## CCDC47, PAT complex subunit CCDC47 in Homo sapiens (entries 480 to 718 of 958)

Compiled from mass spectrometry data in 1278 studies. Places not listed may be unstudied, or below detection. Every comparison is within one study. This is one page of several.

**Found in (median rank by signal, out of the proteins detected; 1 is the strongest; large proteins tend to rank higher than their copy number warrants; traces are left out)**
  myoblasts; rank 1100 of 2700 (2 studies, 1100 to 1200)
  gingival epithelial cells; rank 740 of 1100 (1 study)
  U937 cells; rank 1600 of 5400 (6 studies, 1200 to 1800)
  IGROV1 cells; rank 1600 of 5200 (1 study)
  Capan-2 cells; rank 1300 of 3700 (2 studies, 1200 to 1500)
  muscle-tendon tissue; rank 1200 of 3000 (1 study)
  A-498 cells; rank 1600 of 5300 (2 studies)
  monocyte-derived mature dendritic cells; rank 1400 of 3900 (1 study)
  SUIT-2 cells; rank 1100 of 2500 (1 study)
  HGEK-16 gingival keratinocytes (Homo sapiens with Aggregatibacter actinomycetemcomitans); rank 1300 of 3300 (1 study)
  intracellular in epithelial cells (Pseudomonas aeruginosa with Homo sapiens); rank 1500 of 4200 (1 study)
  H460 cells; rank 1500 of 4800 (2 studies, 1000 to 2000)
  MCF7-TR cells; rank 800 of 1300 (1 study)
  B-ALL cells; rank 960 of 1800 (1 study)
  jejunal enterocytes; rank 1800 of 6200 (1 study)
  trophectoderm-like cells; rank 2100 of 8600 (1 study)
  white matter; rank 1900 of 6900 (1 study)
  exocrine pancreas parenchyma; rank 1100 of 2500 (1 study)
  myotubes; rank 1100 of 2500 (3 studies, 1100 to 1700)
  T cells; rank 1500 of 4400 (5 studies, 1500 to 3100)
  RMG-1 cells; rank 1100 of 2500 (1 study)
  SKM-1 cells; rank 1800 of 6000 (1 study)
  ES-2 cells; rank 1600 of 4800 (1 study)
  kidney cortex; rank 1500 of 4600 (2 studies, 1500 to 1600)
  HGEK-16 gingival keratinocytes (Homo sapiens with Aggregatibacter aphrophilus); rank 1300 of 3300 (1 study)
  NCI-H1650 cells; rank 1300 of 3300 (1 study)
  brain microvascular endothelial cells; rank 1600 of 4900 (5 studies, 1500 to 1800)
  QBI-293 cells; rank 1900 of 7000 (1 study)
  brown adipocytes; rank 1300 of 3100 (1 study)
  HK-2 cells; rank 1600 of 4600 (2 studies, 1300 to 1800)
  HGEK-16 gingival keratinocytes (Homo sapiens with Aggregatibacter aphrophilus with Aggregatibacter actinomycetemcomitans); rank 1300 of 3300 (1 study)
  colon; rank 1500 of 4300 (6 studies, 1200 to 2200)
  Huh-7 Lunet cells; rank 1200 of 2700 (1 study)
  RPE1 cells; rank 1400 of 3800 (4 studies, 1200 to 1900)
  Jurkat cells; rank 1800 of 5900 (16 studies, middle half 1500 to 1900)
  LP-1 cells; rank 2100 of 8100 (1 study)
  prefrontal cortex; rank 2200 of 8500 (1 study)
  olfactory neuroepithelial cells; rank 1300 of 2900 (1 study)
  ileum; rank 1400 of 3500 (1 study)
  UPMD2 cells; rank 1300 of 3200 (1 study)
  aortic smooth muscle cells; rank 1700 of 5300 (1 study)
  hepatic progenitor cells; rank 1400 of 3400 (1 study)
  MAST109 cells; rank 2200 of 8700 (1 study)
  LPS141 cells; rank 1900 of 6600 (1 study)
  microglia; rank 2000 of 7200 (1 study)
  ML-2 cells; rank 1800 of 5800 (1 study)
  Mast97 cells; rank 2200 of 8700 (1 study)
  SCC-25 cells; rank 1300 of 3300 (1 study)
  iPSC-derived neurons; rank 1900 of 6800 (6 studies, 970 to 2600)
  leukemic stem/progenitor cells; rank 2100 of 7800 (1 study)
  CaOV3 cells; rank 1700 of 5000 (1 study)
  HPAF-II cells; rank 1200 of 2700 (3 studies, 1000 to 1700)
  skin tumor; rank 1900 of 6500 (1 study)
  induced neurons; rank 1800 of 5900 (5 studies, 1600 to 2300)
  pancreatic stroma; rank 1100 of 2000 (1 study)
  skin-derived mast cells; rank 1500 of 4100 (1 study)
  monocyte-derived mature dendritic cells (Homo sapiens with Human alphaherpesvirus 2); rank 1500 of 3900 (1 study)
  monocytes; rank 1400 of 3400 (2 studies, 1300 to 1400)
  low-density neutrophils; rank 1400 of 3200 (1 study)
  mobilized peripheral blood CD34+ cells; rank 2200 of 8300 (1 study)
  HSC-6 cells; rank 1400 of 3200 (1 study)
  OVCAR-8 cells; rank 1900 of 6000 (3 studies, 1000 to 2300)
  left ventricle myocardium; rank 1200 of 2700 (1 study)
  nasal mucosa; rank 1500 of 4000 (1 study)
  NCI-H292 cells; rank 1100 of 2000 (1 study)
  SCC61 cells; rank 1400 of 3300 (1 study)
  lung; rank 1500 of 4000 (8 studies, middle half 1300 to 2000)
  CD4+ CAR-T cells; rank 1700 of 5100 (1 study)
  neural stem cell spheroids; rank 1200 of 2600 (1 study)
  CFPAC-1 cells; rank 1200 of 2300 (1 study)
  iPSC-derived macrophages; rank 1600 of 4500 (4 studies, 560 to 2000)
  kidney tubulointerstitium; rank 2000 of 6800 (1 study)
  Panc-1 cells; rank 2000 of 6600 (5 studies, 580 to 2800)
  heart left ventricle; rank 1800 of 5500 (3 studies, 1700 to 1900)
  chorionic villi; rank 950 of 1500 (1 study)
  HFFF2 cells; rank 2000 of 6700 (1 study)
  colon mucosa; rank 1500 of 3700 (4 studies, 1200 to 2000)
  iPSC-derived cortical neurons; rank 1800 of 5500 (2 studies, 1700 to 1900)
  RS4;11 cells; rank 1900 of 5800 (1 study)
  jejunal mucosa; rank 2000 of 6400 (1 study)
  melanoma; rank 2100 of 7300 (3 studies, 1600 to 4100)
  macrophages; rank 1500 of 3600 (2 studies, 1200 to 1800)
  iPS cells; rank 1500 of 3800 (4 studies, 1200 to 2000)
  HaCaT cells (Homo sapiens with Human alphaherpesvirus 1); rank 1900 of 5800 (1 study)
  nasal epithelium ALI culture (Homo sapiens with Severe acute respiratory syndrome coronavirus 2); rank 1600 of 4300 (1 study)
  A2780 cells; rank 2100 of 7300 (3 studies, 2000 to 3400)
  colon goblet cells; rank 2100 of 6800 (1 study)
  HPDE cells; rank 1300 of 2500 (1 study)
  NIH:OVCAR-3 cells; rank 1800 of 4900 (1 study)
  induced regulatory T cells; rank 1500 of 3500 (1 study)
  OPM-2 cells; rank 2300 of 8100 (1 study)
  mammary xenograft tumor (Homo sapiens with Mus musculus); rank 2300 of 8100 (1 study)
  KCNR cells; rank 2400 of 8700 (1 study)
  iPSC-derived cardiomyocyte differentiation culture; rank 1700 of 4400 (1 study)
  endothelial colony forming cells; rank 2300 of 8300 (1 study)
  glioblastoma tumor; rank 1400 of 3100 (1 study)
  UPMM2 cells; rank 1400 of 3000 (1 study)
  HGEK-16 gingival keratinocytes; rank 1400 of 3100 (1 study)
  monocyte-derived dendritic cells; rank 1200 of 2100 (1 study)
  UPMM3 cells; rank 1400 of 3200 (1 study)
  tumor-associated macrophages; rank 1700 of 4700 (2 studies, 1100 to 2400)
  cardiac fibroblasts; rank 1400 of 3200 (2 studies, 1100 to 1800)
  colon organoids; rank 1900 of 5400 (2 studies, 1800 to 2000)
  HD-MB03 cells; rank 1700 of 4300 (2 studies, 520 to 2900)
  Flp-In T-REx 293 cells; rank 2400 of 8300 (1 study)
  cortical organoids; rank 1800 of 4900 (4 studies, 1200 to 2100)
  KGN cells; rank 1700 of 4100 (3 studies, 1200 to 1800)
  dentate gyrus; rank 1800 of 4900 (1 study)
  JeKo-1 cells; rank 1900 of 5500 (1 study)
  SNU-423 cells; rank 2100 of 6600 (1 study)
  HMEC-1 cells; rank 1500 of 3300 (1 study)
  RCC4 cells; rank 2100 of 6300 (1 study)
  RPTEC/TERT1 cells; rank 1600 of 4000 (1 study)
  cerebral organoids; rank 1900 of 5400 (7 studies, 1200 to 2400)
  MOLT-16 cells; rank 1500 of 3400 (1 study)
  Caki-1 cells; rank 1200 of 2200 (3 studies, 850 to 1500)
  Hep3B2.1-7 cells; rank 2100 of 6600 (1 study)
  pelvis; rank 1900 of 5400 (1 study)
  peripheral blood mononuclear cells; rank 2000 of 6100 (4 studies, 1600 to 3300)
  iPSC-derived podocytes; rank 1500 of 3400 (1 study)
  pancreatic tumor; rank 1900 of 5100 (4 studies, 1300 to 3700)
  SGBS preadipocytes; rank 1300 of 2600 (1 study)
  pancreatic duct-like organoids; rank 1900 of 5200 (2 studies, 1500 to 2200)
  telencephalic organoids; rank 2000 of 5900 (1 study)
  cytotrophoblast progenitor cells; rank 1400 of 2900 (1 study)
  EA.hy926 cells; rank 2300 of 7900 (2 studies, 1900 to 2800)
  brainstem organoids; rank 1500 of 3000 (1 study)
  cardiac microtissue; rank 1500 of 3300 (1 study)
  CCRF-CEM cells; rank 1600 of 3600 (1 study)
  kidney organoids; rank 1700 of 3800 (2 studies, 1000 to 2300)
  HSB-2 cells; rank 1500 of 3300 (1 study)
  perirhinal cortex; rank 1900 of 4900 (1 study)
  KARPAS-45 cells; rank 1600 of 3400 (1 study)
  adrenal medulla; rank 1300 of 2400 (1 study)
  CD34+ bone marrow cells; rank 1700 of 4100 (1 study)
  mature monocyte-derived dendritic cells (Homo sapiens with human herpesvirus 2); rank 1700 of 3800 (1 study)
  monocytes (Homo sapiens with Zika virus); rank 1400 of 2800 (1 study)
  ascending colon; rank 1300 of 2300 (1 study)
  PL45 cells; rank 1400 of 2500 (1 study)
  right atrium; rank 2000 of 5200 (2 studies)
  786-O cells; rank 1300 of 2200 (1 study)
  nasal epithelium ALI culture; rank 1800 of 4300 (1 study)
  H9 embryonic stem cells; rank 1800 of 4600 (1 study)
  ACH-3P cells; rank 1400 of 2600 (1 study)
  MUTZ-3 cells; rank 1800 of 4200 (1 study)
  CA1 region of hippocampus; rank 2000 of 5300 (1 study)
  vertebra; rank 2100 of 5700 (1 study)
  SQ20B cells; rank 1600 of 3200 (1 study)
  NCI-H2030 cells; rank 2100 of 5600 (2 studies, 1500 to 2700)
  jejunal enteroids; rank 2300 of 6700 (1 study)
  ECRF24 cells; rank 1600 of 3300 (1 study)
  PEER cells; rank 1600 of 3400 (1 study)
  liver metastasis; rank 2400 of 7000 (1 study)
  teratoma; rank 1600 of 3400 (1 study)
  oral squamous cell carcinoma; rank 1900 of 4600 (1 study)
  transplanted colon organoids; rank 1900 of 4700 (1 study)
  skeletal muscle; rank 1800 of 3900 (2 studies, 1700 to 1800)
  HPB-ALL cells; rank 1600 of 3200 (1 study)
  ovarian carcinoma; rank 1900 of 4400 (1 study)
  OVSAHO cells; rank 2000 of 5000 (1 study)
  kidney; rank 1800 of 3900 (5 studies, 1600 to 3700)
  CD8+ T cells; rank 1500 of 2900 (1 study)
  colorectal tumor; rank 1800 of 4000 (5 studies, 1500 to 3100)
  SEM cells; rank 2600 of 8100 (1 study)
  pancreatic ductal adenocarcinoma xenograft (Homo sapiens with Mus musculus); rank 1500 of 2800 (1 study)
  breast tumor; rank 1800 of 4100 (7 studies, 1200 to 2800)
  LN-229 cells; rank 1500 of 2900 (1 study)
  triple-negative breast cancer cells; rank 1400 of 2300 (1 study)
  low-grade serous ovarian cancer cells; rank 1700 of 3400 (1 study)
  MOLT-4 cells; rank 2200 of 5600 (2 studies, 1700 to 2700)
  DU145 cells; rank 2300 of 6200 (2 studies)
  paraganglioma; rank 1700 of 3500 (1 study)
  left atrium; rank 2100 of 5300 (1 study)
  interventricular septum; rank 2200 of 5400 (1 study)
  ReN-derived astrocytes; rank 1400 of 2300 (1 study)
  limbal epithelial stem cells; rank 1900 of 4100 (1 study)
  epidermal keratinocytes; rank 1700 of 3400 (2 studies, 990 to 2400)
  neutrophils; rank 1900 of 4100 (2 studies, 760 to 3000)
  pluripotent stem cell-derived neurons; rank 1900 of 4100 (1 study)
  HepaRG cells; rank 1400 of 2400 (1 study)
  medulloblastoma; rank 2600 of 7700 (2 studies, 2400 to 2800)
  skeletal muscle fibers; rank 1300 of 2000 (1 study)
  tonsil; rank 2100 of 5000 (1 study)
  entorhinal cortex; rank 2100 of 4800 (1 study)
  hepatocyte-like cells; rank 1700 of 3300 (1 study)
  pelvis bone marrow; rank 2200 of 5500 (1 study)
  BJ fibroblasts; rank 1500 of 2500 (1 study)
  Hs 766T cells; rank 1600 of 2700 (1 study)
  visceral adipose tissue; rank 1500 of 2400 (2 studies, 1300 to 1700)
  P12-ICHIKAWA cells; rank 1800 of 3300 (1 study)
  BEAS-2B cells; rank 2200 of 5200 (2 studies, 1800 to 2600)
  JSQ-3 cells; rank 1800 of 3300 (1 study)
  memory T cells; rank 2300 of 5500 (1 study)
  CD4+CCR6+ T cells; rank 2200 of 5000 (1 study)
  medulloblastoma tumor; rank 2800 of 8300 (1 study)
  honeycomb cyst airway; rank 1900 of 3500 (1 study)
  platelets; rank 1900 of 3500 (4 studies, 1500 to 2300)
  HEK293A cells; rank 2100 of 4400 (1 study)
  blood platelets; rank 1900 of 3700 (2 studies, 1300 to 2600)
  THP-1 cells (Homo sapiens with Mycobacterium marinum); rank 1700 of 3100 (1 study)
  IMR-90 cells; rank 2700 of 7500 (1 study)
  iPSC-derived midbrain dopaminergic neurons; rank 2600 of 6800 (2 studies, 2500 to 2800)
  AGS cells; rank 2300 of 5300 (3 studies, 2100 to 2600)
  myocardium; rank 2500 of 6000 (1 study)
  skull; rank 2300 of 5100 (1 study)
  hippocampus; rank 2400 of 5300 (1 study)
  carotid atherosclerotic plaque; rank 2200 of 4400 (1 study)
  left ventricle; rank 2400 of 5600 (4 studies, 2000 to 2600)
  pancreatic stellate cells; rank 2100 of 4200 (1 study)
  skin; rank 2000 of 3600 (8 studies, middle half 1600 to 2300)
  germinal vesicle oocytes; rank 2600 of 6000 (1 study)
  ALL-SIL cells; rank 1900 of 3300 (1 study)
  urinary bladder; rank 2200 of 4600 (1 study)
  SW480 and SW620 cells; rank 2000 of 3700 (1 study)
  KURAMOCHI cells; rank 2400 of 5100 (1 study)
  iris; rank 1800 of 2800 (1 study)
  CD8+ CAR-T cells; rank 2700 of 6400 (1 study)
  cerebral cortex; rank 2500 of 5500 (4 studies, 2200 to 2900)
  LOUCY cells; rank 2100 of 3600 (1 study)
  right atrial appendage; rank 2200 of 3900 (1 study)
  lymphoma cell lines; rank 3300 of 9100 (1 study)
  2-cell embryo; rank 2700 of 6100 (1 study)
  brain; rank 2400 of 4900 (4 studies, 1500 to 2700)
  bone marrow mesenchymal progenitor cells; rank 2000 of 3500 (1 study)
  naive T cells; rank 2600 of 5400 (1 study)
  placenta; rank 1800 of 2500 (1 study)
  anterior lens capsule; rank 2600 of 5500 (1 study)
  cultured breast cell line; rank 2900 of 6900 (1 study)
  imBMEP-A cells; rank 2100 of 3500 (1 study)
  adipose-derived stem cells; rank 2000 of 3100 (1 study)
  frontal cortex; rank 2300 of 3900 (2 studies, 2000 to 2600)
  thyroid gland; rank 2300 of 4000 (3 studies, 760 to 2600)
  blood neutrophils; rank 2400 of 4300 (5 studies, 1500 to 3000)
  cerebellum; rank 2300 of 3700 (3 studies, 1900 to 2600)
  neuroepithelial stem cells; rank 2100 of 3200 (1 study)
  olfactory mucosa; rank 2200 of 3300 (1 study)
  stem cell-derived cardiomyocyte aggregates; rank 2400 of 4000 (1 study)
  SiHa cells (Homo sapiens with Human papillomavirus type 16); rank 2400 of 3900 (1 study)
  frontal lobe; rank 2000 of 2900 (1 study)